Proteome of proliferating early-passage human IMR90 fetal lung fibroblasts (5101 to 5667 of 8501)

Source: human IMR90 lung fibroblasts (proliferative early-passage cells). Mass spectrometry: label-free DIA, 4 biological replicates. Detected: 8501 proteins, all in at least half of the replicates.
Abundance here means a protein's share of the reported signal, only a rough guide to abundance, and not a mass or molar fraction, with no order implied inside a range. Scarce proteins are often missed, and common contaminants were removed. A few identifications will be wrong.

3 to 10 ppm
gene	name
A0A1W2PQ13	Major facilitator superfamily domain containing 14A
ABCB8	Mitochondrial potassium channel ATP-binding subunit
ABCD1	ATP-binding cassette sub-family D member 1
ABHD16A	Phosphatidylserine lipase ABHD16A
ABHD5	1-acylglycerol-3-phosphate O-acyltransferase ABHD5
ACBD5	Acyl-CoA-binding domain-containing protein 5
ACBD6	Acyl-CoA-binding domain-containing protein 6
ACOX2	Peroxisomal acyl-coenzyme A oxidase 2
ACSS3	Acyl-CoA synthetase short-chain family member 3, mitochondrial
ACTR8	Actin-related protein 8
ADAM17	Disintegrin and metalloproteinase domain-containing protein 17
ADGRE5	Adhesion G protein-coupled receptor E5
ADGRL2	Adhesion G protein-coupled receptor L2
AGA	N(4)-(beta-N-acetylglucosaminyl)-L-asparaginase
AKR1B10	Aldo-keto reductase family 1 member B10
ALG12	Dol-P-Man:Man(7)GlcNAc(2)-PP-Dol alpha-1,6-mannosyltransferase
ANKRD35	Ankyrin repeat domain-containing protein 35
ANKS1A	Ankyrin repeat and SAM domain-containing protein 1A
AP4S1	AP-4 complex subunit sigma-1
APH1A	Gamma-secretase subunit APH-1A
ARB2A	Cotranscriptional regulator ARB2A
ARFRP1	ADP-ribosylation factor-related protein 1
ARHGAP10	Rho GTPase-activating protein 10
ARID1B	AT-rich interactive domain-containing protein 1B
ARIH2	E3 ubiquitin-protein ligase ARIH2
ARL6IP6	ADP-ribosylation factor-like protein 6-interacting protein 6
ARSD	Arylsulfatase D
ARSK	Arylsulfatase K
ASAP2	Arf-GAP with SH3 domain, ANK repeat and PH domain-containing protein 2
ASB1	Ankyrin repeat and SOCS box protein 1
ASF1B	Histone chaperone ASF1B
ASS1	Argininosuccinate synthase
ATE1	Arginyl-tRNA--protein transferase 1
ATF2	Cyclic AMP-dependent transcription factor ATF-2
ATG2B	Autophagy-related protein 2 homolog B
ATM	Serine-protein kinase ATM
B3GLCT	Beta-1,3-glucosyltransferase
B4GAT1	Beta-1,4-glucuronyltransferase 1
BAD	Bcl2-associated agonist of cell death
BCKDHA	2-oxoisovalerate dehydrogenase subunit alpha, mitochondrial
BCL2L1	Bcl-2-like protein 1
BGN	Biglycan
BMP2K	BMP-2-inducible protein kinase
BNIP3	BCL2/adenovirus E1B 19 kDa protein-interacting protein 3
BRAP	BRCA1-associated protein
BRAT1	Integrator complex assembly factor BRAT1
BRD3	Bromodomain-containing protein 3
BRI3	Membrane protein BRI3
BSDC1	BSD domain-containing protein 1
BTBD2	BTB/POZ domain-containing protein 2
BUB1B	Mitotic checkpoint serine/threonine-protein kinase BUB1 beta
BUD13	BUD13 homolog
BUD23	18S rRNA (guanine-N(7))-methyltransferase
C2CD5	C2 domain-containing protein 5
C2orf76	UPF0538 protein C2orf76
C6orf120	UPF0669 protein C6orf120
C9orf78	Splicing factor C9orf78
CAB39L	Calcium-binding protein 39-like
CAMKK1	Calcium/calmodulin-dependent protein kinase kinase 1
CAMKK2	Calcium/calmodulin-dependent protein kinase kinase 2
CARD16	Caspase recruitment domain-containing protein 16
CARNMT1	Carnosine N-methyltransferase
CASC3	Protein CASC3
CASP7	Caspase-7
CCDC43	Coiled-coil domain-containing protein 43
CCDC82	Coiled-coil domain-containing protein 82
CCM2	Cerebral cavernous malformations 2 protein
CCNDBP1	Cyclin-D1-binding protein 1
CCNT1	Cyclin-T1
CCPG1	Cell cycle progression protein 1
CDH13	Cadherin-13
CDK16	Cyclin-dependent kinase 16
CDK19	Cyclin-dependent kinase 19
CDK2AP1	Cyclin-dependent kinase 2-associated protein 1
CDKN2A	Cyclin-dependent kinase inhibitor 2A
CDYL	Chromodomain Y-like protein
CEBPB	CCAAT/enhancer-binding protein beta
CELF2	CUGBP Elav-like family member 2
CEP43	Centrosomal protein 43
CEP78	Centrosomal protein of 78 kDa
CERK	Ceramide kinase
CHCHD6	MICOS complex subunit MIC25
CHEK1	Serine/threonine-protein kinase Chk1
CHML	Rab proteins geranylgeranyltransferase component A 2
CIAO2A	Cytosolic iron-sulfur assembly component 2A
CKAP2	Cytoskeleton-associated protein 2
CNOT4	CCR4-NOT transcription complex subunit 4
COG3	Conserved oligomeric Golgi complex subunit 3
COL7A1	Collagen alpha-1(VII) chain
COLGALT2	Procollagen galactosyltransferase 2
COMMD5	COMM domain-containing protein 5
COPRS	Coordinator of PRMT5 and differentiation stimulator
COX7A2L	Cytochrome c oxidase subunit 7A2-like, mitochondrial
CPQ	Carboxypeptidase Q
CRELD1	Protein disulfide isomerase CRELD1
CRELD2	Protein disulfide isomerase CRELD2
CROT	Peroxisomal carnitine O-octanoyltransferase
CTBS	Di-N-acetylchitobiase
CTDSP1	Carboxy-terminal domain RNA polymerase II polypeptide A small phosphatase 1
CTDSPL2	CTD small phosphatase-like protein 2
CTU2	Cytoplasmic tRNA 2-thiolation protein 2
CYB561A3	Lysosomal membrane ascorbate-dependent ferrireductase CYB561A3
CYP2U1	Cytochrome P450 2U1
CYTH1	Cytohesin-1
DBT	Lipoamide acyltransferase component of branched-chain alpha-keto acid dehydrogenase complex, mitochondrial
DCAF5	DDB1- and CUL4-associated factor 5
DCUN1D3	DCN1-like protein 3
DDX28	Probable ATP-dependent RNA helicase DDX28
DDX55	ATP-dependent RNA helicase DDX55
DECR2	Peroxisomal 2,4-dienoyl-CoA reductase [(3E)-enoyl-CoA-producing]
DENND1A	DENN domain-containing protein 1A
DENND4C	DENN domain-containing protein 4C
DES	Desmin
DHRS1	Dehydrogenase/reductase SDR family member 1
DHRSX	Polyprenol dehydrogenase
DHX33	ATP-dependent RNA helicase DHX33
DHX34	Probable ATP-dependent RNA helicase DHX34
DNAJC19	Mitochondrial import inner membrane translocase subunit TIM14
DNAJC25	DnaJ homolog subfamily C member 25
DNASE1L1	Deoxyribonuclease-1-like 1
DPF3	Zinc finger protein DPF3
DPY19L4	Probable C-mannosyltransferase DPY19L4
DTNA	Dystrobrevin alpha
DUS2	tRNA-dihydrouridine(20) synthase [NAD(P)+]-like
DUS3L	tRNA-dihydrouridine(47) synthase [NAD(P)(+)]-like
DUSP23	Dual specificity protein phosphatase 23
DYM	Dymeclin
EGLN1	Egl nine homolog 1
EIF2AK3	Eukaryotic translation initiation factor 2-alpha kinase 3
EIF5A2	Eukaryotic translation initiation factor 5A-2
EPB41L1	Band 4.1-like protein 1
ERCC1	DNA excision repair protein ERCC-1
ERCC3	General transcription and DNA repair factor IIH helicase/translocase subunit XPB
ERF	ETS domain-containing transcription factor ERF
ETS1	Protein C-ets-1
EXD2	Exonuclease 3'-5' domain-containing protein 2
EXTL2	Exostosin-like 2
EYA3	Protein phosphatase EYA3
FAM111B	Serine protease FAM111B
FAM136A	Protein FAM136A
FAM162B	Protein FAM162B
FAM32A	Protein FAM32A
FAM3A	Protein FAM3A
FANCD2	Fanconi anemia group D2 protein
FANCI	Fanconi anemia group I protein
FARS2	Phenylalanine--tRNA ligase, mitochondrial
FBLN5	Fibulin-5
FBXO11	F-box only protein 11
FBXW11	F-box/WD repeat-containing protein 11
FCF1	rRNA-processing protein FCF1 homolog
FCHO2	F-BAR domain only protein 2
FILIP1L	Filamin A-interacting protein 1-like
FLYWCH2	FLYWCH family member 2
FNBP1	Formin-binding protein 1
FNBP1L	Formin-binding protein 1-like
FNBP4	Formin-binding protein 4
FOXC2	Forkhead box protein C2
FOXJ2	Forkhead box protein J2
FPGS	Folylpolyglutamate synthase, mitochondrial
FRMD8	FERM domain-containing protein 8
FRRS1	Ferric-chelate reductase 1
FSD1	Fibronectin type III and SPRY domain-containing protein 1
FUT8	Alpha-(1,6)-fucosyltransferase
GALC	Galactocerebrosidase
GALK2	N-acetylgalactosamine kinase
GARRE1	Granule associated Rac and RHOG effector protein 1
GAS2L1	Growth arrest specific 2 like 1
GEM	GTP-binding protein GEM
GET1	Guided entry of tail-anchored proteins factor 1
GGA2	ADP-ribosylation factor-binding protein GGA2
GGPS1	Geranylgeranyl pyrophosphate synthase
GIGYF1	GRB10-interacting GYF protein 1
GLA	Alpha-galactosidase A
GLT8D2	Glycosyltransferase 8 domain-containing protein 2
GNA12	Guanine nucleotide-binding protein subunit alpha-12
GOLPH3L	Golgi phosphoprotein 3-like
GPATCH4	G patch domain-containing protein 4
GPATCH8	G patch domain-containing protein 8
GPR108	Protein GPR108
GPR180	Integral membrane protein GPR180
GPS2	G protein pathway suppressor 2
GSKIP	GSK3B-interacting protein
GTF2H4	General transcription factor IIH subunit 4
GTPBP3	5-taurinomethyluridine-[tRNA] synthase subunit GTPB3, mitochondrial
H3-3A	Histone H3
HAX1	HCLS1-associated protein X-1
HDDC2	5'-deoxynucleotidase HDDC2
HGH1	Protein HGH1 homolog
HIRA	Protein HIRA
HSF1	Heat shock factor protein 1
HYCC1	Hyccin
IFNGR1	Interferon gamma receptor 1
IFT74	Intraflagellar transport protein 74 homolog
IGFBP4	Insulin-like growth factor-binding protein 4
IGFBP7	Insulin-like growth factor-binding protein 7
IMPACT	Protein IMPACT
INHBA	Inhibin beta A chain
INPP4A	Inositol polyphosphate-4-phosphatase type I A
INPP5A	Inositol polyphosphate-5-phosphatase A
INTS6	Integrator complex subunit 6
INTS8	Integrator complex subunit 8
IPO13	Importin-13
ISOC2	Isochorismatase domain-containing protein 2
JAM2	Junctional adhesion molecule B
KANK1	KN motif and ankyrin repeat domain-containing protein 1
KAT6A	Histone acetyltransferase KAT6A
KAT7	Histone acetyltransferase KAT7
KATNAL1	Katanin p60 ATPase-containing subunit A-like 1
KBTBD2	Kelch repeat and BTB domain-containing protein 2
KCTD21	BTB/POZ domain-containing protein KCTD21
KCTD9	BTB/POZ domain-containing protein KCTD9
KIF14	Kinesin-like protein KIF14
KIF22	Kinesin-like protein KIF22
KIN	DNA/RNA-binding protein KIN17
KLF16	Krueppel-like factor 16
KLHL12	Kelch-like protein 12
KLHL21	Kelch-like protein 21
KLHL22	Kelch-like protein 22
KLHL9	Kelch-like protein 9
KYNU	Kynureninase
L3MBTL3	Lethal(3)malignant brain tumor-like protein 3
LIMK2	LIM domain kinase 2
LMBR1	Limb region 1 protein homolog
LONP2	Lon protease homolog 2, peroxisomal
LPGAT1	Acyl-CoA:lysophosphatidylglycerol acyltransferase 1
LRRC8E	Volume-regulated anion channel subunit LRRC8E
LTBP2	Latent-transforming growth factor beta-binding protein 2
LYPLAL1	Lysophospholipase-like protein 1
LYRM4	LYR motif-containing protein 4
MACO1	Macoilin
MAF1	Repressor of RNA polymerase III transcription MAF1 homolog
MALSU1	Mitochondrial assembly of ribosomal large subunit protein 1
MANEA	Glycoprotein endo-alpha-1,2-mannosidase
MAP3K11	Mitogen-activated protein kinase kinase kinase 11
MAP7D3	MAP7 domain-containing protein 3
MAPK9	Mitogen-activated protein kinase 9
MAPKAP1	Target of rapamycin complex 2 subunit MAPKAP1
MARCHF6	E3 ubiquitin-protein ligase MARCHF6
MARVELD1	MARVEL domain-containing protein 1
MB21D2	Nucleotidyltransferase MB21D2
MBD1	Methyl-CpG-binding domain protein 1
MCAT	Malonyl-CoA-acyl carrier protein transacylase, mitochondrial
MED12	Mediator of RNA polymerase II transcription subunit 12
MED13	Mediator of RNA polymerase II transcription subunit 13
MED25	Mediator of RNA polymerase II transcription subunit 25
MED4	Mediator of RNA polymerase II transcription subunit 4
MEF2D	Myocyte-specific enhancer factor 2D
MEN1	Menin
METTL25	Probable methyltransferase-like protein 25
METTL9	Protein-L-histidine N-pros-methyltransferase
MFSD4B	Sodium-dependent glucose transporter 1
MGAT4B	Alpha-1,3-mannosyl-glycoprotein 4-beta-N-acetylglucosaminyltransferase B
MGAT5	Alpha-1,6-mannosylglycoprotein 6-beta-N-acetylglucosaminyltransferase A
Mgu	Uroporphyrinogen-III synthase
MIB1	E3 ubiquitin-protein ligase MIB1
MICA	MHC class I polypeptide-related sequence A
MICU2	Calcium uptake protein 2, mitochondrial
MIDEAS	Mitotic deacetylase associated SANT domain protein
MITD1	MIT domain-containing protein 1
MKLN1	Muskelin
MLKL	Mixed lineage kinase domain-like protein
MMP1	Interstitial collagenase
MMP2	72 kDa type IV collagenase
MMS22L	Protein MMS22-like
MMTAG2	Multiple myeloma tumor-associated protein 2
MPHOSPH8	M-phase phosphoprotein 8
MRFAP1	MORF4 family-associated protein 1
MRPL32	Large ribosomal subunit protein bL32m
MRPL51	Large ribosomal subunit protein mL51
MTG1	Mitochondrial ribosome-associated GTPase 1
MTRES1	Mitochondrial transcription rescue factor 1
NAA40	N-alpha-acetyltransferase 40
NABP1	SOSS complex subunit B2
NANP	N-acylneuraminate-9-phosphatase
NCAPH2	Condensin-2 complex subunit H2
NCK2	Cytoplasmic protein NCK2
NCOA4	Nuclear receptor coactivator 4
NCS1	Neuronal calcium sensor 1
NDUFAF5	Arginine-hydroxylase NDUFAF5, mitochondrial
NEO1	Neogenin
NOA1	Nitric oxide-associated protein 1
NOL8	Nucleolar protein 8
NOM1	Nucleolar MIF4G domain-containing protein 1
NPEPL1	Probable aminopeptidase NPEPL1
NRBP2	Nuclear receptor-binding protein 2
NRDE2	Nuclear exosome regulator NRDE2
NSRP1	Nuclear speckle splicing regulatory protein 1
NTAN1	Protein N-terminal asparagine amidohydrolase
NUDT19	Acyl-coenzyme A diphosphatase NUDT19
NUP42	Nucleoporin NUP42
NUSAP1	Nucleolar and spindle-associated protein 1
OAF	Out at first protein homolog
OARD1	ADP-ribose glycohydrolase OARD1
OCC1	Overexpressed in colon carcinoma 1 protein
OFD1	Centriole and centriolar satellite protein OFD1
OLFML3	Olfactomedin-like protein 3
ORC2	Origin recognition complex subunit 2
OSBPL2	Oxysterol-binding protein-related protein 2
OSTM1	Osteopetrosis-associated transmembrane protein 1
PACS2	Phosphofurin acidic cluster sorting protein 2
PALM	Paralemmin-1
PARP14	Protein mono-ADP-ribosyltransferase PARP14
PARP2	Poly [ADP-ribose] polymerase 2
PARVB	Beta-parvin
PATZ1	POZ-, AT hook-, and zinc finger-containing protein 1
PAXX	Protein PAXX
PDCD4	Programmed cell death protein 4
PDF	Peptide deformylase, mitochondrial
PDGFC	Platelet-derived growth factor C
PDZD8	PDZ domain-containing protein 8
PEX13	Peroxisomal membrane protein PEX13
PEX16	Peroxisomal membrane protein PEX16
PEX5	Peroxisomal targeting signal 1 receptor
PFKFB4	6-phosphofructo-2-kinase/fructose-2,6-bisphosphatase 4
PGAP4	GPI-N-acetylgalactosamine transferase PGAP4
PGM5	Phosphoglucomutase-like protein 5
PHF12	PHD finger protein 12
PHF14	PHD finger protein 14
PHF20L1	PHD finger protein 20-like protein 1
PHF21A	PHD finger protein 21A
PHF23	PHD finger protein 23
PHLDB2	Pleckstrin homology-like domain family B member 2
PI4K2B	Phosphatidylinositol 4-kinase type 2-beta
PIBF1	Progesterone-induced-blocking factor 1
PIGQ	Phosphatidylinositol N-acetylglucosaminyltransferase subunit Q
PISD	Phosphatidylserine decarboxylase proenzyme, mitochondrial
PJA2	E3 ubiquitin-protein ligase Praja-2
PLAUR	Urokinase plasminogen activator surface receptor
PLCD1	1-phosphatidylinositol 4,5-bisphosphate phosphodiesterase delta-1
PLD1	Phospholipase D1
PLEKHA5	Pleckstrin homology domain-containing family A member 5
PLEKHF1	Pleckstrin homology domain-containing family F member 1
PNPLA2	Patatin-like phospholipase domain-containing protein 2
POLR1F	DNA-directed RNA polymerase I subunit RPA43
POLR2D	DNA-directed RNA polymerase II subunit RPB4
POLR3B	DNA-directed RNA polymerase III subunit RPC2
POM121C	Nuclear envelope pore membrane protein POM 121C
POMK	Protein O-mannose kinase
POP4	Ribonuclease P protein subunit p29
POSTN	Periostin
PPIL2	RING-type E3 ubiquitin-protein ligase PPIL2
PPP1R37	Protein phosphatase 1 regulatory subunit 37
PPP3CC	Serine/threonine-protein phosphatase 2B catalytic subunit gamma isoform
PPT1	Palmitoyl-protein thioesterase 1
PPT2	Lysosomal thioesterase PPT2
PRAG1	Inactive tyrosine-protein kinase PRAG1
PRKAG2	5'-AMP-activated protein kinase subunit gamma-2
PRKD2	Serine/threonine-protein kinase D2
PRMT3	Protein arginine N-methyltransferase 3
PRRC2B	Protein PRRC2B
PRTFDC1	Phosphoribosyltransferase domain-containing protein 1
PRXL2A	Peroxiredoxin-like 2A
PRXL2B	Prostamide/prostaglandin F synthase
PSMB10	Proteasome subunit beta type-10
PSMG4	Proteasome assembly chaperone 4
PTGR2	Prostaglandin reductase 2
PTPN13	Tyrosine-protein phosphatase non-receptor type 13
PTPN2	Tyrosine-protein phosphatase non-receptor type 2
PTX3	Pentraxin-related protein PTX3
QNG1	Queuosine 5'-phosphate N-glycosylase/hydrolase
QPRT	Nicotinate-nucleotide pyrophosphorylase [carboxylating]
RAB11FIP1	Rab11 family-interacting protein 1
RAB29	Ras-related protein Rab-7L1
RAB3A	Ras-related protein Rab-3A
RAB5IF	GEL complex subunit OPTI
RABEPK	Rab9 effector protein with kelch motifs
RABL2B/RABL2A	Rab-like protein 2B
RAD1	Cell cycle checkpoint protein RAD1
RAD17	Cell cycle checkpoint protein RAD17
RANBP10	Ran-binding protein 10
RASA4	Ras GTPase-activating protein 4
RASAL2	Ras GTPase-activating protein nGAP
RB1CC1	RB1-inducible coiled-coil protein 1
RBBP9	Serine hydrolase RBBP9
RBIS	Ribosomal biogenesis factor
RBM45	RNA-binding protein 45
RC3H1	Roquin-1
RCOR1	REST corepressor 1
RDH13	Retinol dehydrogenase 13
REEP4	Receptor expression-enhancing protein 4
REST	RE1-silencing transcription factor
REXO1	RNA exonuclease 1 homolog
RFX1	MHC class II regulatory factor RFX1
RGP1	RAB6A-GEF complex partner protein 2
RGS19	Regulator of G-protein signaling 19
RHBDD2	Rhomboid domain-containing protein 2
RICTOR	Rapamycin-insensitive companion of mTOR
RIDA	2-iminobutanoate/2-iminopropanoate deaminase
RIMOC1	RAB7A-interacting MON1-CCZ1 complex subunit 1
RLF	Zinc finger protein Rlf
RMND1	Required for meiotic nuclear division protein 1 homolog
RNASEH2C	Ribonuclease H2 subunit C
RNF13	E3 ubiquitin-protein ligase RNF13
RNF130	E3 ubiquitin-protein ligase RNF130
RNF167	E3 ubiquitin-protein ligase RNF167
RNGTT	mRNA-capping enzyme
RPIA	Ribose-5-phosphate isomerase
RPUSD2	Pseudouridylate synthase RPUSD2
RRP36	Ribosomal RNA processing protein 36 homolog
RSBN1	Lysine-specific demethylase 9
RTKN	Rhotekin
RTN4IP1	NAD(P)H oxidoreductase RTN4IP1, mitochondrial
RUFY2	RUN and FYVE domain-containing protein 2
RUFY3	Protein RUFY3
RUNX2	Runt-related transcription factor 2
S100A4	Protein S100-A4
SAAL1	Protein SAAL1
SAMD1	Sterile alpha motif domain-containing protein 1
SBNO1	Protein strawberry notch homolog 1
SC5D	Lathosterol oxidase
SCARA3	Scavenger receptor class A member 3
SCARB1	Scavenger receptor class B member 1
SCARF2	Scavenger receptor class F member 2
SCRN2	Secernin-2
SCRN3	Secernin-3
SDC2	Syndecan-2
SDE2	Splicing regulator SDE2
SEC22A	Vesicle-trafficking protein SEC22a
SEMA3C	Semaphorin-3C
SERPINE2	Glia-derived nexin
SERPINF1	Pigment epithelium-derived factor
SETD2	Histone-lysine N-methyltransferase SETD2
SGK3	Serine/threonine-protein kinase Sgk3
SGMS1	Phosphatidylcholine:ceramide cholinephosphotransferase 1
SGTB	Small glutamine-rich tetratricopeptide repeat-containing protein beta
SH3PXD2A	SH3 and PX domain-containing protein 2A
SHARPIN	Sharpin
SHROOM3	Protein Shroom3
SIAE	Sialate O-acetylesterase
SIN3B	Paired amphipathic helix protein Sin3b
SIRT1	NAD-dependent protein deacetylase sirtuin-1
SKI	Ski oncogene
SKP2	S-phase kinase-associated protein 2
SLC1A4	Neutral amino acid transporter A
SLC20A2	Sodium-dependent phosphate transporter 2
SLC26A2	Sulfate transporter
SLC2A10	Solute carrier family 2, facilitated glucose transporter member 10
SLC30A6	Zinc transporter 6
SLC35A2	UDP-galactose translocator
SLC35B3	Adenosine 3'-phospho 5'-phosphosulfate transporter 2
SLC36A1	Proton-coupled amino acid transporter 1
SLC37A3	Sugar phosphate exchanger 3
SLC37A4	Glucose-6-phosphate exchanger SLC37A4
SLC39A6	Zinc transporter ZIP6
SLC39A9	Zinc transporter ZIP9
SLC5A3	Sodium/myo-inositol cotransporter
SLC5A6	Sodium-dependent multivitamin transporter
SLC7A6	Y+L amino acid transporter 2
SLC8A1	Sodium/calcium exchanger 1
SLMAP	Sarcolemmal membrane-associated protein
SMAD5	Mothers against decapentaplegic homolog 5
SMC5	Structural maintenance of chromosomes protein 5
SMG5	Nonsense-mediated mRNA decay factor SMG5
SMG8	Nonsense-mediated mRNA decay factor SMG8
SMIM7	Small integral membrane protein 7
SMPDL3A	Cyclic GMP-AMP phosphodiesterase SMPDL3A
SNUPN	Snurportin-1
SNX11	Sorting nexin-11
SOCS6	Suppressor of cytokine signaling 6
SORT1	Sortilin
SRBD1	S1 RNA-binding domain-containing protein 1
ST3GAL1	CMP-N-acetylneuraminate-beta-galactosamide-alpha-2,3-sialyltransferase 1
STARD3	StAR-related lipid transfer protein 3
STBD1	Starch-binding domain-containing protein 1
STK4	Serine/threonine-protein kinase 4
STOML1	Stomatin-like protein 1
STX16	Syntaxin-16
STX18	Syntaxin-18
STX6	Syntaxin-6
SUGP1	SURP and G-patch domain-containing protein 1
SUMF1	Formylglycine-generating enzyme
SUOX	Sulfite oxidase, mitochondrial
SURF1	Surfeit locus protein 1
TAF4	Transcription initiation factor TFIID subunit 4
TAF5	Transcription initiation factor TFIID subunit 5
TANC1	Protein TANC1
TBC1D8B	TBC1 domain family member 8B
TBXAS1	Thromboxane-A synthase
TCEAL4	Transcription elongation factor A protein-like 4
TDP2	Tyrosyl-DNA phosphodiesterase 2
TFB2M	Dimethyladenosine transferase 2, mitochondrial
TFDP1	Transcription factor Dp-1
TFIP11	Tuftelin-interacting protein 11
TGFBR1	TGF-beta receptor type-1
THAP11	THAP domain-containing protein 11
THEM6	Protein THEM6
THG1L	Probable tRNA(His) guanylyltransferase
TIMM17B	Mitochondrial import inner membrane translocase subunit Tim17-B
TIMMDC1	Complex I assembly factor TIMMDC1, mitochondrial
TMEM115	Transmembrane protein 115
TMEM120A	Transmembrane protein 120A
TMEM184C	Transmembrane protein 184C
TMEM268	Transmembrane protein 268
TNFAIP1	BTB/POZ domain-containing adapter for CUL3-mediated RhoA degradation protein 2
TNFSF4	Tumor necrosis factor ligand superfamily member 4
TNRC6A	Trinucleotide repeat-containing gene 6A protein
TNRC6B	Trinucleotide repeat-containing gene 6B protein
TOP3B	DNA topoisomerase 3-beta-1
TPST2	Protein-tyrosine sulfotransferase 2
TRABD	TraB domain-containing protein
TRADD	Tumor necrosis factor receptor type 1-associated DEATH domain protein
TRAPPC2/TRAPPC2B	Trafficking protein particle complex subunit 2
TRMT2A	tRNA (uracil-5-)-methyltransferase homolog A
TRMT5	tRNA (guanine(37)-N(1))-methyltransferase
TSC1	Hamartin
TSEN34	tRNA-splicing endonuclease subunit Sen34
TTC28	Tetratricopeptide repeat protein 28
TTC5	Tetratricopeptide repeat protein 5
TTF2	Transcription termination factor 2
TTL	Tubulin--tyrosine ligase
TUBA1A	Tubulin alpha-1A chain
TUT1	Speckle targeted PIP5K1A-regulated poly(A) polymerase
TUT7	Terminal uridylyltransferase 7
TVP23C	Golgi apparatus membrane protein TVP23 homolog C
TXLNG	Gamma-taxilin
U3KQP1	Asparagine synthetase domain-containing protein 1
UBAC1	Ubiquitin-associated domain-containing protein 1
UBAC2	Ubiquitin-associated domain-containing protein 2
UBE2G2	Ubiquitin-conjugating enzyme E2 G2
UBE2J1	Ubiquitin-conjugating enzyme E2 J1
UBE2L6	Ubiquitin/ISG15-conjugating enzyme E2 L6
UBTD1	Ubiquitin domain-containing protein 1
UNC13B	Unc-13 homolog B
UPF3B	Regulator of nonsense transcripts 3B
UQCC2	Ubiquinol-cytochrome c reductase complex assembly factor 2
URI1	Unconventional prefoldin RPB5 interactor 1
USP16	Ubiquitin carboxyl-terminal hydrolase 16
USP32	Ubiquitin carboxyl-terminal hydrolase 32
USP36	Ubiquitin carboxyl-terminal hydrolase 36
VMA22	Vacuolar ATPase assembly protein VMA22
VPS37B	Vacuolar protein sorting-associated protein 37B
WAC	WW domain-containing adapter protein with coiled-coil
WAPL	Wings apart-like protein homolog
WARS2	Tryptophan--tRNA ligase, mitochondrial
WDR48	WD repeat-containing protein 48
WDR7	WD repeat-containing protein 7
WDR74	WD repeat-containing protein 74
WIPI1	WD repeat domain phosphoinositide-interacting protein 1
WIPI2	WD repeat domain phosphoinositide-interacting protein 2
WNK4	Serine/threonine-protein kinase WNK4
WWC2	Protein WWC2
WWP2	NEDD4-like E3 ubiquitin-protein ligase WWP2
XPC	DNA repair protein complementing XP-C cells
XXYLT1	Xyloside xylosyltransferase 1
XYLB	Xylulose kinase
YEATS2	YEATS domain-containing protein 2
ZBTB4	Zinc finger and BTB domain-containing protein 4
ZC3H11A	Zinc finger CCCH domain-containing protein 11A
ZCCHC8	Zinc finger CCHC domain-containing protein 8
ZFAND2B	AN1-type zinc finger protein 2B
ZFP36L2	mRNA decay activator protein ZFP36L2
ZFYVE1	Zinc finger FYVE domain-containing protein 1
ZFYVE21	Zinc finger FYVE domain-containing protein 21
ZFYVE9	Zinc finger FYVE domain-containing protein 9
ZMIZ1	Zinc finger MIZ domain-containing protein 1
ZNF22	Zinc finger protein 22
ZNF346	Zinc finger protein 346
ZNF609	Zinc finger protein 609
ZNF618	Zinc finger protein 618
ZNF687	Zinc finger protein 687
ZNF800	Zinc finger protein 800
ZNF808	Zinc finger protein 808
ZNF830	Zinc finger protein 830
ZNFX1	NFX1-type zinc finger-containing protein 1
ZNG1B	Zinc-regulated GTPase metalloprotein activator 1B
ZNHIT2	Zinc finger HIT domain-containing protein 2
ZYG11B	Protein zyg-11 homolog B